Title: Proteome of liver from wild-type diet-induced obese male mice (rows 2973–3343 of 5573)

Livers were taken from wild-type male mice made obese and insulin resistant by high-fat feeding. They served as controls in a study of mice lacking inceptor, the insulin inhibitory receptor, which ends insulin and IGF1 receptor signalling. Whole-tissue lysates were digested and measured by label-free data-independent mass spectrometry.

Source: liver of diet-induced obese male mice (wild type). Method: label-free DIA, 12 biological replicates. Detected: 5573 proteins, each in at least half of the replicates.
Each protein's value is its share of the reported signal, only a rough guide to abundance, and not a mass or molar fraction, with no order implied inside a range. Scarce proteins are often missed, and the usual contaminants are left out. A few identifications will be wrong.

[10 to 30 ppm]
2200002D01Rik, RIKEN cDNA 2200002D01 gene [Q9D809]
Aaas, Aladin [P58742]
Aasdhppt, L-aminoadipate-semialdehyde dehydrogenase-phosphopantetheinyl transferase [Q9CQF6]
Abca8b, ABC-type organic anion transporter ABCA8B [Q8K440]
Abcb8, Mitochondrial potassium channel ATP-binding subunit [Q9CXJ4]
Abcd1, ATP-binding cassette sub-family D member 1 [P48410]
Abcf2, ATP-binding cassette sub-family F member 2 [Q99LE6]
Abcg8, ATP-binding cassette sub-family G member 8 [Q9DBM0]
Acbd3, Golgi resident protein GCP60 [Q8BMP6]
Acot9, Acyl-coenzyme A thioesterase 9, mitochondrial [Q9R0X4]
Ada, Adenosine deaminase [P03958]
Adprh, ADP-ribosylhydrolase ARH1 [P54923]
Adss1, Adenylosuccinate synthetase isozyme 1 [P28650]
Aga, N(4)-(beta-N-acetylglucosaminyl)-L-asparaginase [Q64191]
Agfg2, Arf-GAP domain and FG repeat-containing protein 2 [Q80WC7]
Ahnak, PDZ domain-containing protein [E9Q616]
Aip, AH receptor-interacting protein [O08915]
Akr1e2, 1,5-anhydro-D-fructose reductase [Q9DCT1]
Alcam, Isoform of Q61490, Activated leukocyte cell adhesion molecule [E9Q3Q6]
Aldoc, Fructose-bisphosphate aldolase C [P05063]
Alg10b, Dol-P-Glc:Glc(2)Man(9)GlcNAc(2)-PP-Dol alpha-1,2-glucosyltransferase [Q3UGP8]
Alg2, Alpha-1,3/1,6-mannosyltransferase ALG2 [Q9DBE8]
Angptl3, Angiopoietin-related protein 3 [Q9R182]
Ank1, Ankyrin-1 [Q02357]
Aplp2, Isoform of Q06335, Amyloid-like protein 2 [Q60709]
Appl1, DCC-interacting protein 13-alpha [Q8K3H0]
Araf, Isoform of P04627, Non-specific serine/threonine protein kinase [E9Q0P8]
Arhgap5, Rho GTPase-activating protein 5 [P97393]
Arvcf, Splicing regulator ARVCF [P98203]
Ascc2, Activating signal cointegrator 1 complex subunit 2 [Q91WR3]
Ascc3, Activating signal cointegrator 1 complex subunit 3 [E9PZJ8]
Atp11a, Phospholipid-transporting ATPase IH [P98197]
Atp1a4, Sodium/potassium-transporting ATPase subunit alpha-4 [Q9WV27]
Atp2b1, Plasma membrane calcium-transporting ATPase 1 [G5E829]
Atpaf1, ATP synthase mitochondrial F1 complex assembly factor 1 [Q811I0]
Bag1, BAG family molecular chaperone regulator 1 [Q60739]
Bub3, Mitotic checkpoint protein BUB3 [Q9WVA3]
C2cd2, C2 domain-containing protein 2 [E9Q3C1]
C7, Complement component C7 [D3YXF5]
C8g, Complement component C8 gamma chain [Q8VCG4]
Cad, Multifunctional protein CAD [B2RQC6]
Camk2d, Calcium/calmodulin-dependent protein kinase type II subunit delta [Q6PHZ2]
Capn1, Calpain-1 catalytic subunit [O35350]
Cbx3, Chromobox protein homolog 3 [P23198]
Ccdc90b, Coiled-coil domain-containing protein 90B, mitochondrial [Q8C3X2]
Cd82, CD82 antigen [P40237]
Cep170, Centrosomal protein of 170 kDa [Q6A065]
Chd2, Chromodomain-helicase-DNA-binding protein 2 [E9PZM4]
Chm, Rab proteins geranylgeranyltransferase component A 1 [Q9QXG2]
Chmp3, Charged multivesicular body protein 3 [Q9CQ10]
Chordc1, Cysteine and histidine-rich domain-containing protein 1 [Q9D1P4]
Ckap4, Cytoskeleton-associated protein 4 [Q8BMK4]
Ckap5, Cytoskeleton-associated protein 5 [A2AGT5]
Clpb, Mitochondrial disaggregase [Q60649]
Cmah, Cytidine monophosphate-N-acetylneuraminic acid hydroxylase [Q61419]
Cmtr1, Cap-specific mRNA (nucleoside-2'-O-)-methyltransferase 1 [Q9DBC3]
Cmya5, Isoform of Q70KF4, Cardiomyopathy-associated protein 5 [E9QLJ0]
Coa3, Cytochrome c oxidase assembly factor 3 homolog, mitochondrial [Q9D2R6]
Cops5, COP9 signalosome complex subunit 5 [O35864]
Cpb2, Carboxypeptidase B2 [Q9JHH6]
Csnk1a1, Casein kinase I isoform alpha [Q8BK63]
Csnk2a1, Casein kinase II subunit alpha [Q60737]
Ctif, CBP80/20-dependent translation initiation factor [Q6PEE2]
Ctps2, CTP synthase 2 [P70303]
Cyb5r1, NADH-cytochrome b5 reductase 1 [Q9DB73]
Cyp17a1, Steroid 17-alpha-hydroxylase/17,20 lyase [P27786]
Cyrib, CYFIP-related Rac1 interactor B [Q921M7]
Daam1, Disheveled-associated activator of morphogenesis 1 [Q8BPM0]
Dab2, Disabled homolog 2 [P98078]
Dbr1, Lariat debranching enzyme [Q923B1]
Dcaf7, DDB1- and CUL4-associated factor 7 [P61963]
Ddx19b, RNA helicase [Q8BZY3]
Ddx20, Probable ATP-dependent RNA helicase DDX20 [Q9JJY4]
Dis3, Exosome complex exonuclease RRP44 [Q9CSH3]
Dnajb2, DnaJ homolog subfamily B member 2 [Q9QYI5]
Dnajb4, DnaJ homolog subfamily B member 4 [Q9D832]
Dpp9, Dipeptidyl peptidase 9 [Q8BVG4]
Dtymk, Thymidylate kinase [P97930]
Dxo, Decapping and exoribonuclease protein [O70348]
Dynlrb1, Dynein light chain roadblock-type 1 [P62627]
Ehd4, EH domain-containing protein 4 [Q9EQP2]
Eif2s3y, Eukaryotic translation initiation factor 2 subunit 3, Y-linked [Q9Z0N2]
Eif3m, Eukaryotic translation initiation factor 3 subunit M [Q99JX4]
Eif4ebp2, Eukaryotic translation initiation factor 4E-binding protein 2 [P70445]
Eloa, Elongin-A [Q8CB77]
Emc7, Endoplasmic reticulum membrane protein complex subunit 7 [Q9EP72]
Emd, Emerin [O08579]
Eml3, Echinoderm microtubule-associated protein-like 3 [Q8VC03]
Enoph1, Enolase-phosphatase E1 [Q8BGB7]
Epb42, Protein 4.2 [P49222]
Erc1, ELKS/Rab6-interacting/CAST family member 1 [Q99MI1]
Ero1a, ERO1-like protein alpha [Q8R180]
Ewsr1, RNA-binding protein EWS [Q61545]
Exoc7, Exocyst complex component 7 [O35250]
Exosc4, Exosome complex component RRP41 [Q921I9]
Exosc6, Exosome complex component MTR3 [Q8BTW3]
Exosc7, Exosome complex exonuclease RRP42 [Q9D0M0]
Faf1, FAS-associated factor 1 [P54731]
Fam234a, Protein FAM234A [Q8C0Z1]
Fbxo22, F-box only protein 22 [Q78JE5]
Fbxo3, F-box only protein 3 [Q9DC63]
Fcsk, L-fucose kinase [Q7TMC8]
Fgf1, Fibroblast growth factor 1 [P61148]
Fhit, Bis(5'-adenosyl)-triphosphatase [O89106]
Gabarap, Gamma-aminobutyric acid receptor-associated protein [Q9DCD6]
Gak, Cyclin-G-associated kinase [Q99KY4]
Gatc, Glutamyl-tRNA(Gln) amidotransferase subunit C, mitochondrial [Q8CBY0]
Gde1, Glycerophosphodiester phosphodiesterase 1 [Q9JL56]
Get4, Golgi to ER traffic protein 4 homolog [Q9D1H7]
Gigyf2, GRB10-interacting GYF protein 2 [Q6Y7W8]
Gm4788, Predicted gene 4788 [E9Q8B5]
Gmpr2, GMP reductase 2 [Q99L27]
Golga1, Golgin subfamily A member 1 [Q9CW79]
Golga2, Isoform of Q921M4, Golgin subfamily A member 2 [A0A6I8MX07]
Golgb1, Golgi autoantigen, golgin subfamily b, macrogolgin 1 [E9PVZ8]
Gosr2, Golgi SNAP receptor complex member 2 [O35166]
Gpalpp1, GPALPP motifs-containing protein 1 [Q69ZC8]
Gpx3, Glutathione peroxidase 3 [P46412]
Grb7, Growth factor receptor-bound protein 7 [Q03160]
Grsf1, G-rich sequence factor 1 [Q8C5Q4]
Gsta2, Isoform of P10648, Glutathione S-transferase [D3YZV3]
Gstp3, GST class-pi [F6RWR5]
Gucy1b1, Guanylate cyclase soluble subunit beta-1 [O54865]
H3-5/H3-3a, Histone H3.3C [P02301]
Hars2, Histidine--tRNA ligase, mitochondrial [Q99KK9]
Hcls1, Hematopoietic lineage cell-specific protein [P49710]
Hip1r, Huntingtin-interacting protein 1-related protein [Q9JKY5]
Hk1, Hexokinase-1 [P17710]
Hmgn5, High mobility group nucleosome-binding domain-containing protein 5 [Q9JL35]
Hpca, Neuron-specific calcium-binding protein hippocalcin [P84075]
Hsd17b6, 17-beta-hydroxysteroid dehydrogenase type 6 [Q9R092]
Hyal2, Hyaluronidase-2 [O35632]
Ifi211, Interferon-activable protein 211 [P0DOV1]
Igf2r, Cation-independent mannose-6-phosphate receptor [Q07113]
Ighg3, Ig gamma-3 chain C region [P03987]
Igkv5-39, Ig-like domain-containing protein [A0A075B5M7]
Ik, Protein Red [Q9Z1M8]
Ilkap, Integrin-linked kinase-associated serine/threonine phosphatase 2C [Q8R0F6]
Ilvbl, 2-hydroxyacyl-CoA lyase 2 [Q8BU33]
Ints5, Integrator complex subunit 5 [Q8CHT3]
Irgq, Immunity-related GTPase family Q protein [Q8VIM9]
Irs1, Insulin receptor substrate 1 [P35569]
Isoc2b, Isochorismatase domain-containing protein 2B [Q9DCC7]
Ist1, IST1 homolog [Q9CX00]
Kif5c, Kinesin heavy chain isoform 5C [P28738]
Klc1, Isoform of O88447, Kinesin light chain [Q5UE59]
Larp4, La-related protein 4 [Q8BWW4]
Larp7, La-related protein 7 [Q05CL8]
Lbr, Delta(14)-sterol reductase LBR [Q3U9G9]
Ldah, Lipid droplet-associated hydrolase [Q8BVA5]
Lnpep, Leucyl-cystinyl aminopeptidase [Q8C129]
Lrrc40, Leucine-rich repeat-containing protein 40 [Q9CRC8]
Lrrfip1, Leucine-rich repeat flightless-interacting protein 1 [Q3UZ39]
Lsg1, Large subunit GTPase 1 homolog [Q3UM18]
Lsm14a, Protein LSM14 homolog A [Q8K2F8]
Lsm8, U6 snRNA-associated Sm-like protein LSm8 [Q6ZWM4]
Ltn1, E3 ubiquitin-protein ligase listerin [Q6A009]
Luc7l3, Luc7-like protein 3 [Q5SUF2]
Magix, PDZ domain-containing protein MAGIX [Q4KL35]
Man1a2, Mannosyl-oligosaccharide 1,2-alpha-mannosidase IB [P39098]
Manba, Beta-mannosidase [Q8K2I4]
Maoa, Amine oxidase [flavin-containing] A [Q64133]
Map2k1, Dual specificity mitogen-activated protein kinase kinase 1 [P31938]
Map2k4, Dual specificity mitogen-activated protein kinase kinase 4 [P47809]
Mapre2, Microtubule-associated protein RP/EB family member 2 [Q8R001]
Marchf6, E3 ubiquitin-protein ligase MARCHF6 [Q6ZQ89]
Mboat7, Membrane-bound acylglycerophosphatidylinositol O-acyltransferase MBOAT7 [Q8CHK3]
Mcam, Cell surface glycoprotein MUC18 [Q8R2Y2]
Mcrip2, MAPK regulated corepressor interacting protein 2 [Q9CQB2]
Mdp1, Magnesium-dependent phosphatase 1 [Q9D967]
Mettl2, tRNA N(3)-cytidine methyltransferase METTL2 [Q8BMK1]
Mff, Mitochondrial fission factor [Q6PCP5]
Mfn1, Mitofusin-1 [Q811U4]
MGI:2140466, Uncharacterized protein C1orf50 homolog [Q5EBG8]
Mme, Neprilysin [Q61391]
Morf4l1, Mortality factor 4-like protein 1 [P60762]
Mpi, Mannose-6-phosphate isomerase [Q924M7]
Mpp1, 55 kDa erythrocyte membrane protein [P70290]
Mrpl11, Large ribosomal subunit protein uL11m [Q9CQF0]
Mrpl18, Large ribosomal subunit protein uL18m [Q9CQL5]
Mrpl22, Large ribosomal subunit protein uL22m [Q8BU88]
Mrpl30, Large ribosomal subunit protein uL30m [Q9D7N6]
Mrpl44, Large ribosomal subunit protein mL44 [Q9CY73]
Mrpl9, Large ribosomal subunit protein bL9m [Q99N94]
Mrps12, Small ribosomal subunit protein uS12m [O35680]
Mrps24, Small ribosomal subunit protein uS3m [Q9CQV5]
Mrrf, Ribosome-recycling factor, mitochondrial [Q9D6S7]
Mtch1, Mitochondrial carrier homolog 1 [Q791T5]
Mtfp1, Mitochondrial fission process protein 1 [Q9CRB8]
Mtmr10, Myotubularin-related protein 10 [Q7TPM9]
Mtpap, Poly(A) RNA polymerase, mitochondrial [Q9D0D3]
Myef2, Myelin expression factor 2 [Q8C854]
Myh14, Myosin-14 [Q6URW6]
Naa30, N-alpha-acetyltransferase 30 [Q8CES0]
Naa50, N-alpha-acetyltransferase 50 [Q6PGB6]
Nbea, Neurobeachin [Q9EPN1]
Nbn, Nibrin [Q9R207]
Ncbp3, Nuclear cap-binding protein subunit 3 [Q8BZR9]
Nceh1, Neutral cholesterol ester hydrolase 1 [Q8BLF1]
Ndufa6, NADH dehydrogenase [ubiquinone] 1 alpha subcomplex subunit 6 [Q9CQZ5]
Necap1, Adaptin ear-binding coat-associated protein 1 [Q9CR95]
Ngly1, Peptide-N(4)-(N-acetyl-beta-glucosaminyl)asparagine amidase [Q9JI78]
Nherf2, Na(+)/H(+) exchange regulatory cofactor NHE-RF2 [Q9JHL1]
Niban1, Protein Niban 1 [Q3UW53]
Nid1, Nidogen-1 [P10493]
Nid2, Nidogen-2 [O88322]
Nipsnap2, Isoform of O55126, NIPSNAP domain-containing protein [Q7TMG8]
Nmi, N-myc-interactor [O35309]
Nmt2, Glycylpeptide N-tetradecanoyltransferase 2 [O70311]
Nop16, Nucleolar protein 16 [Q9CPT5]
Npl, N-acetylneuraminate lyase [Q9DCJ9]
Nufip2, FMR1-interacting protein NUFIP2 [Q5F2E7]
Nup205, Nucleoporin 205 [A0A0J9YUD5]
Nup210, Nuclear pore membrane glycoprotein 210 [Q9QY81]
Nup43, Nucleoporin Nup43 [P59235]
Nup54, Nuclear pore complex protein Nup54 [Q8BTS4]
Nup85, Nuclear pore complex protein Nup85 [Q8R480]
Nup98, Nuclear pore complex protein Nup98-Nup96 [Q6PFD9]
Osbpl11, Oxysterol-binding protein-related protein 11 [Q8CI95]
Otulin, Ubiquitin thioesterase otulin [Q3UCV8]
Oxsr1, Serine/threonine-protein kinase OSR1 [Q6P9R2]
Palld, Palladin [Q9ET54]
Pard3, Partitioning defective 3 homolog [Q99NH2]
Parp3, Protein mono-ADP-ribosyltransferase PARP3 [Q3ULW8]
Paxbp1, PAX3- and PAX7-binding protein 1 [P58501]
Pde3b, cGMP-inhibited 3',5'-cyclic phosphodiesterase 3B [Q61409]
Pde8a, High affinity cAMP-specific and IBMX-insensitive 3',5'-cyclic phosphodiesterase 8A [O88502]
Pdp2, [Pyruvate dehydrogenase [acetyl-transferring]]-phosphatase 2, mitochondrial [Q504M2]
Pdpk1, 3-phosphoinositide-dependent protein kinase 1 [Q9Z2A0]
Pdxdc1, Pyridoxal-dependent decarboxylase domain-containing protein 1 [Q99K01]
Pex26, Peroxisome assembly protein 26 [Q8BGI5]
Pex3, Peroxisomal biogenesis factor 3 [Q9QXY9]
Pfdn1, Prefoldin subunit 1 [Q9CWM4]
Pfdn6, Prefoldin subunit 6 [Q03958]
Pgap1, GPI inositol-deacylase [Q3UUQ7]
Pgm2, Phosphopentomutase [Q7TSV4]
Pigt, GPI-anchor transamidase component PIGT [Q8BXQ2]
Pik3c2a, Phosphatidylinositol 4-phosphate 3-kinase C2 domain-containing subunit alpha [Q61194]
Pik3r1, Phosphatidylinositol 3-kinase regulatory subunit alpha [P26450]
Pik3r4, Phosphoinositide 3-kinase regulatory subunit 4 [Q8VD65]
Pip4k2c, Phosphatidylinositol 5-phosphate 4-kinase type-2 gamma [Q91XU3]
Pisd, Phosphatidylserine decarboxylase proenzyme, mitochondrial [Q8BSF4]
Pkn1, Serine/threonine-protein kinase N1 [P70268]
Pla2g15, Lysosomal phospholipase A and acyltransferase [Q8VEB4]
Plaa, Phospholipase A-2-activating protein [P27612]
Plpp3, Phospholipid phosphatase 3 [Q99JY8]
Plvap, Isoform of Q91VC4, Plasmalemma vesicle-associated protein [G3X924]
Pofut2, GDP-fucose protein O-fucosyltransferase 2 [Q8VHI3]
Ppfia1, Ppfia1 protein [B2RXQ2]
Ppip5k2, Inositol hexakisphosphate and diphosphoinositol-pentakisphosphate kinase 2 [Q6ZQB6]
Ppp1cb, Serine/threonine-protein phosphatase PP1-beta catalytic subunit [P62141]
Ppp1r10, Serine/threonine-protein phosphatase 1 regulatory subunit 10 [Q80W00]
Ppp1r2, Protein phosphatase inhibitor 2 [Q9DCL8]
Ppp1r8, Nuclear inhibitor of protein phosphatase 1 [Q8R3G1]
Prepl, Prolyl endopeptidase-like [Q8C167]
Prkaa1, 5'-AMP-activated protein kinase catalytic subunit alpha-1 [Q5EG47]
Proc, Vitamin K-dependent protein C [P33587]
Proz, Vitamin K-dependent protein Z [Q9CQW3]
Prpf40a, Pre-mRNA-processing factor 40 homolog A [Q9R1C7]
Prph, Peripherin [P15331]
Psmd10, 26S proteasome non-ATPase regulatory subunit 10 [Q9Z2X2]
Psmg1, Proteasome assembly chaperone 1 [Q9JK23]
Pspc1, Paraspeckle component 1 [Q8R326]
Ptcd2, Pentatricopeptide repeat-containing protein 2, mitochondrial [Q8R3K3]
Ptgs1, Prostaglandin G/H synthase 1 [P22437]
Ptk2, Isoform of P34152, Non-specific protein-tyrosine kinase [A0A5F8MPY3]
Ptpmt1, Phosphatidylglycerophosphatase and protein-tyrosine phosphatase 1 [Q66GT5]
Ptprd, Receptor-type tyrosine-protein phosphatase delta [Q64487]
Pus7, Pseudouridylate synthase 7 homolog [Q91VU7]
Pycard, Apoptosis-associated speck-like protein containing a CARD [Q9EPB4]
Rab43, Ras-related protein Rab-43 [Q8CG50]
Rabgef1, Rab5 GDP/GTP exchange factor [Q9JM13]
Rabggta, Geranylgeranyl transferase type-2 subunit alpha [Q9JHK4]
Rabif, Guanine nucleotide exchange factor MSS4 [Q91X96]
Ralgapb, Ral GTPase-activating protein subunit beta [Q8BQZ4]
Rap1b, Ras-related protein Rap-1b [Q99JI6]
Rbm12, RNA-binding protein 12 [Q8R4X3]
Rbm33, RNA-binding protein 33 [Q9CXK9]
Rbm47, RNA-binding protein 47 [Q91WT8]
Rdh14, Retinol dehydrogenase 14 [Q9ERI6]
Rela, Transcription factor p65 [Q04207]
Renbp, N-acylglucosamine 2-epimerase [P82343]
Rgs16, Regulator of G-protein signaling 16 [P97428]
Rnf121, E3 ubiquitin ligase Rnf121 [Q8R1Z9]
Rnf181, E3 ubiquitin-protein ligase RNF181 [Q9CY62]
Rnf213, E3 ubiquitin-protein ligase RNF213 [E9Q555]
Rxra, Retinoic acid receptor RXR-alpha [P28700]
Sacs, Sacsin [Q9JLC8]
Sbf1, Myotubularin-related protein 5 [Q6ZPE2]
Septin4, Septin-4 [P28661]
Septin8, Isoform of Q8CHH9, Septin-type G domain-containing protein [B1AQZ0]
Serpinb8, Serpin B8 [O08800]
Serpind1, Heparin cofactor 2 [P49182]
Sf3a1, Splicing factor 3A subunit 1 [Q8K4Z5]
Sgpl1, Sphingosine-1-phosphate lyase 1 [Q8R0X7]
Shroom2, Protein Shroom2 [A2ALU4]
Slc38a3, Sodium-coupled neutral amino acid transporter 3 [Q9DCP2]
Slc3a2, Amino acid transporter heavy chain SLC3A2 [P10852]
Smarca2, SWI/SNF-related matrix-associated actin-dependent regulator of chromatin subfamily A member 2 [Q6DIC0]
Smarcc2, SWI/SNF complex subunit SMARCC2 [Q6PDG5]
Smarcd2, SWI/SNF-related matrix-associated actin-dependent regulator of chromatin subfamily D member 2 [Q99JR8]
Smndc1, Survival of motor neuron-related-splicing factor 30 [Q8BGT7]
Snrpc, U1 small nuclear ribonucleoprotein C [Q62241]
Sntb2, Beta-2-syntrophin [Q61235]
Snupn, Snurportin-1 [Q80W37]
Snw1, SNW domain-containing protein 1 [Q9CSN1]
Snx27, Sorting nexin-27 [Q3UHD6]
Snx6, Sorting nexin-6 [Q6P8X1]
Spart, Spartin [Q8R1X6]
Spcs3, Signal peptidase complex subunit 3 [Q6ZWQ7]
Spg21, Maspardin [Q9CQC8]
Srp14, Signal recognition particle 14 kDa protein [P16254]
Srp19, Isoform of Q9D7A6, Signal recognition particle 19 kDa protein [G5E8T3]
Srp72, Signal recognition particle subunit SRP72 [F8VQC1]
Srsf4, Isoform of Q8VE97, Serine/arginine-rich-splicing factor 4 [Q542V3]
Ssbp1, Single-stranded DNA-binding protein, mitochondrial [Q9CYR0]
Ssr3, Translocon-associated protein subunit gamma [Q9DCF9]
Stat1, Signal transducer and activator of transcription 1 [P42225]
Stmn1, Stathmin [P54227]
Stom, Stomatin [P54116]
Sub1, Activated RNA polymerase II transcriptional coactivator p15 [P11031]
Surf1, Surfeit locus protein 1 [P09925]
Sympk, Symplekin [Q80X82]
Tars2, Threonine--tRNA ligase, mitochondrial [Q3UQ84]
Tatdn1, Deoxyribonuclease TATDN1 [Q6P8M1]
Tbc1d17, TBC1 domain family member 17 [Q8BYH7]
Tbcd, Tubulin-specific chaperone D [Q8BYA0]
Tcf25, Ribosome quality control complex subunit TCF25 [Q8R3L2]
Tcof1, Treacle protein [O08784]
Tex2, Testis-expressed protein 2 [Q6ZPJ0]
Thoc7, THO complex subunit 7 homolog [Q7TMY4]
Tmem109, Voltage-gated monoatomic cation channel TMEM109 [Q3UBX0]
Tmem120a, Transmembrane protein 120A [Q8C1E7]
Tmsb10, Thymosin beta-10 [Q6ZWY8]
Tmx1, Thioredoxin-related transmembrane protein 1 [Q8VBT0]
Tnfrsf21, Tumor necrosis factor receptor superfamily member 21 [Q9EPU5]
Tom1l1, TOM1-like protein 1 [Q923U0]
Tra2b, Transformer-2 protein homolog beta [P62996]
Tradd, Tumor necrosis factor receptor type 1-associated DEATH domain protein [Q3U0V2]
Tysnd1, Peroxisomal leader peptide-processing protease [Q9DBA6]
Uba6, Ubiquitin-like modifier-activating enzyme 6 [Q8C7R4]
Ubac1, Ubiquitin-associated domain-containing protein 1 [Q8VDI7]
Ubap2, Ubiquitin-associated protein 2 [Q91VX2]
Ube2o, (E3-independent) E2 ubiquitin-conjugating enzyme UBE2O [Q6ZPJ3]
Ubr1, E3 ubiquitin-protein ligase UBR1 [O70481]
Unk, RING finger protein unkempt homolog [Q8BL48]
Upp2, Uridine phosphorylase 2 [Q8CGR7]
Urb1, Nucleolar pre-ribosomal-associated protein 1 [Q571H0]
Usp15, Ubiquitin carboxyl-terminal hydrolase 15 [Q8R5H1]
Usp24, Ubiquitin carboxyl-terminal hydrolase 24 [B1AY13]
Usp39, Ubiquitin carboxyl-terminal hydrolase 39 [Q3TIX9]
Uxs1, UDP-glucuronic acid decarboxylase 1 [Q91XL3]
Vac14, Protein VAC14 homolog [Q80WQ2]
Vamp7, Vesicle-associated membrane protein 7 [P70280]
Vcpip1, Deubiquitinating protein VCPIP1 [Q8CDG3]
Vps18, Vacuolar protein sorting-associated protein 18 homolog [Q8R307]
Vps4a, Vacuolar protein sorting-associated protein 4A [Q8VEJ9]
Vrk1, Serine/threonine-protein kinase VRK1 [Q80X41]
Vwf, von Willebrand factor [Q8CIZ8]
Wapl, Wings apart-like protein homolog [Q65Z40]
Wars2, Tryptophan--tRNA ligase, mitochondrial [Q9CYK1]
Wdr13, WD repeat-containing protein 13 [Q91V09]
Wdr26, Isoform of Q8C6G8, WD repeat-containing protein 26 [E0CYH4]
Xrcc5, X-ray repair cross-complementing protein 5 [P27641]
Xrcc6, X-ray repair cross-complementing protein 6 [P23475]
Yes1, Tyrosine-protein kinase Yes [Q04736]
Zfp36l1, mRNA decay activator protein ZFP36L1 [P23950]
Zfr, Zinc finger RNA-binding protein [O88532]
Zfyve1, Zinc finger FYVE domain-containing protein 1 [Q810J8]
Zhx1, Zinc fingers and homeoboxes protein 1 [P70121]
Znrf2, E3 ubiquitin-protein ligase ZNRF2 [Q71FD5]